Title: Negative-mode metabolite profile of Toxoplasma gondii tachyzoites grown in human myotubes

Toxoplasma gondii tachyzoites are the fast-replicating stage of this apicomplexan parasite. Here they were grown for several days inside human KD3 myotubes, which are differentiated skeletal muscle cells, with only water added as a solvent control. The parasites were then released by needle passage and filter-purified away from host debris. Extracts were run by HILIC LC-MS in negative ion mode.

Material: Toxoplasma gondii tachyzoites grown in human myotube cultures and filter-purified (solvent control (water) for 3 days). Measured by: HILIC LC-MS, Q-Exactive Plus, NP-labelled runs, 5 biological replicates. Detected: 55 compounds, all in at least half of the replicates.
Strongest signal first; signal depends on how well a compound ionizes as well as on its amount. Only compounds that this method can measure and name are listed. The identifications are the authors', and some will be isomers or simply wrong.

Rank	Name
1	Pyroglutamic acid
2	Oleic acid
3	Palmitic acid
4	Lactic acid
5	Glutamic acid
6	Succinic acid
7	Stearic acid
8	2-Oxoglutaric acid
9	Aspartic acid
10	Pantothenic acid
11	Myristic acid
12	Arachidonic acid
13	Adenosine
14	Tretinoin
15	Linoleic acid
16	Inosine
17	Decanoic acid
18	Uridine
19	Fumaric acid
20	Lauric acid
21	Taurine
22	Phenylalanine
23	Pyruvic acid
24	N-Acetylaspartic acid
25	FA 24:1
26	EPA
27	GABA
28	Nicotinamide
29	N-Acetylalanine
30	Nicotinic acid
31	Deoxyuridine
32	AMP
33	Cytidine
34	Arachidic acid
35	Alanine
36	Acetylglutamine
37	Glycerol 3-phosphate
38	Guanosine
39	Glycerophosphoethanolamine
40	Arginine
41	Aconitic acid
42	Hypoxanthine
43	UMP
44	Threonine
45	Glutamine
46	Proline
47	cAMP
48	Glycine
49	Threonine 3-phosphate
50	Creatinine
51	Creatine
52	N-Acetylglucosamine 1-phosphate
53	Orotic acid
54	UDP-N-acetylglucosamine
55	N-Acetylarginine

Lactic, succinic and 2-oxoglutaric acids rank high, alongside glutamate and long-chain fatty acids. Pyroglutamic acid can form from glutamine or glutamate during sample handling and ionization, so its high rank may not reflect the level inside the cell. Some host myotube material may be carried over despite filtration.